Asn-Gly-Pro-Pro

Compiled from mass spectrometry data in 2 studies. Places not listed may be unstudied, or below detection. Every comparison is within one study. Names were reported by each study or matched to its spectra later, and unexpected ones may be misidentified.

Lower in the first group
  MMV000073 vs DMSO [trophozoite-stage Plasmodium falciparum 3D7 parasites in cultured human red blood cells]: quantified only in DMSO control (n=4)
  MMV397264 vs DMSO [trophozoite-stage Plasmodium falciparum 3D7 parasites in cultured human red blood cells]: quantified only in DMSO control (n=4)
  OSM-S-313 vs DMSO [trophozoite-stage Plasmodium falciparum 3D7 parasites in cultured human red blood cells]: quantified only in DMSO control (n=4)
  compound 25 vs DMSO [magnet-purified trophozoite-stage Plasmodium falciparum 3D7-infected human red blood cells]: 2× (n=4)